# Pre-mRNA-processing-splicing factor 8 (Prpf8), Mus musculus [Q99PV0] (entries 1 to 222 of 444)

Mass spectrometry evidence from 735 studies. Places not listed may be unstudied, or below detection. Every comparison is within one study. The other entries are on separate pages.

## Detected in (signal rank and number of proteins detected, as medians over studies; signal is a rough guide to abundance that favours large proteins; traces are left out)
- B16-F10 cells [#33 of 7400 (1 study)]
- embryo head [#34 of 7400 (1 study)]
- LLC cells [#32 of 5500 (1 study)]
- activated CD4+ T cells [#34 of 4600 (2 studies, 33 to 34)]
- dendritic cells [#12 of 560 (1 study)]
- lymph node T cells [#43 of 7000 (1 study)]
- colon epithelium (Mus musculus with Citrobacter rodentium) [#43 of 6300 (1 study)]
- ML-1 cells [#55 of 7000 (1 study)]
- B16 cells [#54 of 5600 (1 study)]
- N9 microglia [#59 of 6300 (1 study)]
- spermatocytes [#72 of 7000 (1 study)]
- NSC-34 cells [#69 of 6300 (1 study)]
- alveolar type 2 cells [#54 of 3700 (1 study)]
- spinal cord stem cell cultures [#64 of 4900 (1 study)]
- Th2 cells [#79 of 7200 (2 studies, 65 to 93)]
- spermatogonia [#76 of 5900 (2 studies, 75 to 78)]
- forebrain [#91 of 7600 (1 study)]
- spleen B cells [#84 of 5900 (2 studies, 75 to 92)]
- fibroblasts [#89 of 6400 (2 studies, 70 to 110)]
- muscle satellite cells [#58 of 2700 (1 study)]
- MH22a cells [#90 of 6300 (1 study)]
- activated B cells [#110 of 7800 (2 studies, 51 to 160)]
- retinal progenitor cells [#91 of 4700 (1 study)]
- B cells [#100 of 6000 (3 studies, 60 to 110)]
- naive CD4+ T cells [#85 of 3500 (4 studies, 52 to 190)]
- gastruloids [#110 of 5000 (1 study)]
- Th17 cells [#100 of 4600 (2 studies, 41 to 160)]
- cortical neurons (Mus musculus with West Nile virus) [#110 of 4800 (1 study)]
- Hoxb8-FL cells [#83 of 2600 (1 study)]
- somites [#160 of 7500 (1 study)]
- anterior presomitic mesoderm [#170 of 7500 (1 study)]
- naive CD8+ T cells [#140 of 4700 (2 studies, 92 to 190)]
- liver sinusoidal endothelial cells [#170 of 6500 (1 study)]
- cortical astrocytes [#170 of 6500 (1 study)]
- bone marrow pro/pre-B cells [#140 of 4200 (1 study)]
- posterior presomitic mesoderm [#200 of 7400 (1 study)]
- dorsal root ganglion macrophages [#100 of 1900 (1 study)]
- spinal cord neural stem cells [#170 of 5400 (1 study)]
- head [#190 of 5800 (1 study)]
- Ba/F3 cells [#180 of 4900 (3 studies, 120 to 200)]
- lineage-negative bone marrow cells [#170 of 4000 (1 study)]
- cytotoxic T cells [#220 of 6600 (5 studies, 190 to 340)]
- E0771 cells [#210 of 6000 (1 study)]
- lung fibroblasts [#240 of 7100 (1 study)]
- T cells [#200 of 5100 (4 studies, 56 to 600)]
- KP-1 cells [#170 of 3600 (1 study)]
- AML cells [#220 of 5600 (1 study)]
- MutuDC cells [#240 of 6400 (1 study)]
- induced regulatory T cells [#180 of 3800 (1 study)]
- blood progenitor cells [#270 of 8300 (1 study)]
- LM3 cells [#230 of 5800 (1 study)]
- cortical thymic epithelial cells [#160 of 2900 (1 study)]
- neocortex [#220 of 5100 (1 study)]
- preosteoclasts [#240 of 5600 (1 study)]
- mini-oocytes [#250 of 6000 (1 study)]
- colon epithelial cells [#230 of 4700 (5 studies, 100 to 360)]
- preMegE bone marrow progenitors [#220 of 4200 (1 study)]
- activated splenocytes [#250 of 5000 (1 study)]
- tail tendon [#170 of 2300 (1 study)]
- T-cell blasts [#230 of 4100 (1 study)]
- glomerular endothelial cells [#230 of 4000 (1 study)]
- preCFU-E bone marrow progenitors [#250 of 4400 (1 study)]
- CD4+ T cells [#290 of 6100 (9 studies, middle half 180 to 460)]
- embryonic stem cells [#290 of 4900 (26 studies, middle half 200 to 620)]
- kidney medullary cells [#270 of 4200 (1 study)]
- neural retina [#330 of 6200 (2 studies, 200 to 460)]
- CLU177 cells [#270 of 4100 (1 study)]
- glomeruli [#430 of 9700 (1 study)]
- skin fibroblasts [#320 of 5400 (1 study)]
- bone marrow monocytes [#290 of 4100 (1 study)]
- bone marrow neutrophils [#290 of 4000 (3 studies, 250 to 790)]
- blood basophils [#280 of 3700 (1 study)]
- cerebral microvessels [#220 of 2300 (1 study)]
- lung tumor [#340 of 5000 (2 studies, 140 to 540)]
- podocytes [#360 of 5500 (2 studies, 300 to 410)]
- MIN6 cells [#370 of 5600 (2 studies, 350 to 380)]
- liver endothelial cells [#320 of 4100 (1 study)]
- mesangial cells [#300 of 3500 (1 study)]
- alveolar macrophages [#320 of 4000 (1 study)]
- hepatocellular carcinoma tumor [#170 of 1100 (1 study)]
- round spermatids [#400 of 6100 (2 studies, 80 to 720)]
- cortical cultures (Mus musculus with Human alphaherpesvirus 1) [#340 of 4100 (1 study)]
- inhibitory forebrain neurons [#320 of 3800 (1 study)]
- thalamus [#500 of 8800 (1 study)]
- Y1 cells [#310 of 3400 (1 study)]
- splenic CD4+ T cells [#230 of 1700 (1 study)]
- forebrain excitatory neurons [#380 of 4700 (1 study)]
- iKras PDAC cells [#400 of 5100 (1 study)]
- ovary [#470 of 6900 (2 studies, 200 to 730)]
- NCU10K cells [#350 of 3600 (1 study)]
- testis [#420 of 5200 (9 studies, middle half 200 to 830)]
- distal colon [#450 of 6000 (1 study)]
- lung neutrophils [#380 of 4000 (2 studies, 330 to 430)]
- proximal colon [#470 of 5900 (1 study)]
- osteoclasts [#360 of 3400 (1 study)]
- BMA3.1A7 cells [#480 of 5500 (1 study)]
- colon (Mus musculus with Citrobacter rodentium) [#450 of 4700 (1 study)]
- peritoneal mast cells [#450 of 4700 (1 study)]
- gastric epithelial cells [#440 of 4400 (1 study)]
- cortical cultures [#430 of 4200 (1 study)]
- ileum (Mus musculus with Schistosoma mansoni) [#220 of 1100 (1 study)]
- neural progenitor cells [#330 of 2400 (3 studies, 300 to 370)]
- neural stem cells [#400 of 3600 (4 studies, 280 to 770)]
- reprogrammed hepatocytes [#420 of 3800 (1 study)]
- J774A.1 cells [#530 of 5900 (1 study)]
- bone marrow inflammatory monocytes [#570 of 6700 (1 study)]
- KPK cells [#420 of 3700 (1 study)]
- dentate gyrus granule cell layer [#430 of 3700 (1 study)]
- intestinal organoids [#480 of 4600 (3 studies, 220 to 600)]
- NIH-3T3 cells [#460 of 4300 (9 studies, middle half 240 to 730)]
- muscle stem cells [#550 of 5900 (2 studies, 450 to 640)]
- hematopoietic stem cells [#280 of 1500 (3 studies, 190 to 900)]
- spleen [#570 of 6300 (12 studies, middle half 340 to 890)]
- pluripotent stem cells [#600 of 7000 (1 study)]
- CD8+ T cells [#580 of 6500 (15 studies, middle half 160 to 730)]
- hepatoma cells [#670 of 8600 (1 study)]
- MEF cells [#520 of 5100 (1 study)]
- rod photoreceptors [#240 of 1100 (1 study)]
- peritoneal exudate cells [#510 of 4700 (1 study)]
- leukemia stem cells [#590 of 6100 (2 studies, 530 to 650)]
- EpH4 cells [#320 of 1800 (1 study)]
- heart endothelial cells [#220 of 820 (1 study)]
- cortical neurons [#530 of 4900 (9 studies, middle half 190 to 1100)]
- mIMCD-3 cells [#540 of 5100 (2 studies, 160 to 920)]
- Pfa1 cells [#490 of 4100 (1 study)]
- marginal zone B cells [#550 of 4900 (1 study)]
- natural killer cells [#530 of 4600 (2 studies, 240 to 820)]
- splenic marginal zone B cells [#550 of 4900 (1 study)]
- back skin [#480 of 3600 (1 study)]
- γδT17 cells [#620 of 6100 (1 study)]
- forepaw [#470 of 3500 (1 study)]
- thymus [#740 of 7800 (3 studies, 670 to 1100)]
- Neuro-2a cells [#600 of 5200 (4 studies, 410 to 1000)]
- primary myoblasts [#600 of 5000 (2 studies, 180 to 1000)]
- fetal liver HSPCs [#530 of 3800 (1 study)]
- microglia [#630 of 5200 (9 studies, middle half 360 to 1200)]
- IMG microglial cells [#770 of 7700 (2 studies, 690 to 850)]
- immortalized macrophages [#520 of 3400 (2 studies, 230 to 810)]
- BV-2 cells [#690 of 6000 (5 studies, 190 to 1500)]
- lung endothelial cells [#270 of 900 (1 study)]
- lung tumor-derived cells [#380 of 1800 (1 study)]
- CT26 cells [#420 of 2100 (1 study)]
- spinal cord macrophages [#850 of 8400 (1 study)]
- blastocyst [#610 of 4300 (4 studies, 360 to 2100)]
- bone marrow-derived macrophages [#680 of 5100 (11 studies, middle half 220 to 1100)]
- bone marrow [#640 of 4400 (4 studies, 350 to 960)]
- Hoxb8 progenitor cells [#660 of 4800 (1 study)]
- LSK hematopoietic stem and progenitor cells [#380 of 1500 (1 study)]
- bEnd.3 cells [#710 of 5300 (2 studies, 240 to 1200)]
- skeletal muscle endothelial cells [#280 of 810 (1 study)]
- pre-B cells [#550 of 3000 (2 studies, 160 to 940)]
- CGR8 cells [#790 of 6000 (1 study)]
- ileum [#410 of 1600 (3 studies, 150 to 840)]
- brain endothelial cells [#650 of 3700 (6 studies, 270 to 1000)]
- pericytes [#770 of 5000 (1 study)]
- hematopoietic progenitor cells [#880 of 6600 (1 study)]
- kidney glomerulus [#1000 of 8800 (1 study)]
- submandibular gland [#680 of 3900 (1 study)]
- blood myeloid cells [#840 of 6000 (1 study)]
- sublingual gland [#680 of 3900 (1 study)]
- neuroblastoma tumor [#1000 of 8200 (2 studies, 630 to 1400)]
- embryonic fibroblasts [#770 of 4800 (26 studies, middle half 340 to 930)]
- small intestine epithelium [#720 of 4200 (2 studies, 490 to 950)]
- C2C12 myotubes [#680 of 3800 (3 studies, 320 to 1800)]
- mixed forebrain culture [#640 of 3300 (1 study)]
- trachea [#400 of 1300 (1 study)]
- lung [#850 of 5700 (19 studies, middle half 570 to 1200)]
- dentate gyrus [#780 of 4700 (1 study)]
- pancreatic epithelial cells [#840 of 5400 (1 study)]
- diaphragm [#910 of 6100 (1 study)]
- cortical projection neurons [#440 of 1400 (1 study)]
- lens [#650 of 3100 (2 studies, 530 to 770)]
- immortalized bone marrow-derived macrophages [#810 of 4800 (4 studies, 140 to 1500)]
- embryonic cerebral cortex [#930 of 6200 (2 studies, 910 to 960)]
- primary neurons [#1100 of 9200 (1 study)]
- RAW264.7 cells [#830 of 4900 (5 studies, 270 to 1200)]
- adipose tissue [#960 of 6500 (1 study)]
- C2C12 cells [#940 of 6100 (2 studies, 900 to 970)]
- glomerulus [#870 of 5100 (4 studies, 400 to 3400)]
- TtT/GF cells [#540 of 2000 (1 study)]
- lung adenocarcinoma cells [#900 of 5500 (1 study)]
- tenocytes [#960 of 6200 (1 study)]
- large intestine [#1100 of 7300 (1 study)]
- granulosa cells [#710 of 3200 (1 study)]
- GT1-7 cells [#820 of 4200 (1 study)]
- lymph node fibroblastic reticular cells [#670 of 2800 (1 study)]
- hippocampal CA pyramidal cell layer [#790 of 3800 (1 study)]
- intestinal epithelial cells [#1100 of 7300 (1 study)]
- bone marrow-derived dendritic cells [#700 of 2900 (2 studies, 580 to 830)]
- retina [#730 of 3100 (15 studies, middle half 200 to 940)]
- AML12 cells [#870 of 4100 (3 studies, 180 to 1000)]
- aortic arch [#560 of 1700 (1 study)]
- full-grown oocytes [#850 of 3800 (2 studies, 620 to 1100)]
- prefrontal cortex [#1000 of 5600 (4 studies, 350 to 1600)]
- RAW264.7 cells (Mus musculus with Streptococcus suis) [#740 of 2800 (1 study)]
- hepatocytes [#990 of 4900 (4 studies, 260 to 1100)]
- colon enterocytes [#550 of 1500 (1 study)]
- Hepa 1-6 cells [#1200 of 7800 (1 study)]
- Hoxb8-derived macrophages [#1000 of 5100 (2 studies, 840 to 1200)]
- colon crypt stem cells [#570 of 1600 (1 study)]
- small intestine [#1100 of 6000 (2 studies, 880 to 1300)]
- subcutaneous adipose tissue [#1400 of 8700 (1 study)]
- intestinal crypt (Paneth cell-enriched) [#460 of 1000 (1 study)]
- colon absorptive progenitor cells [#590 of 1600 (1 study)]
- macrophages [#1100 of 5500 (2 studies, 710 to 1500)]
- cardiac outflow tract [#1200 of 6200 (1 study)]
- monocytic MDSCs [#630 of 1900 (1 study)]
- colon [#860 of 3400 (11 studies, middle half 640 to 1100)]
- jejunum [#1000 of 4500 (4 studies, 700 to 1200)]
- visceral adipose tissue [#1400 of 8700 (1 study)]
- pulmonary artery smooth muscle cells [#700 of 2200 (1 study)]
- Pfa1 embryonic fibroblasts [#650 of 1900 (1 study)]
- activated T cells [#710 of 2300 (1 study)]
- cardiomyocytes [#1100 of 5800 (2 studies, 950 to 1300)]
- cancer-associated fibroblasts [#1100 of 5500 (1 study)]
- hippocampal slice culture [#640 of 1800 (1 study)]
- cecum [#1000 of 4200 (1 study)]
- pancreas [#1300 of 7000 (3 studies, 240 to 1600)]
- pancreatic cancer cells [#1300 of 7100 (1 study)]
- stomach [#1400 of 7700 (3 studies, 1200 to 2300)]
- RIL-175 cells [#680 of 1900 (1 study)]
- astrocytes [#1300 of 6800 (2 studies, 930 to 1600)]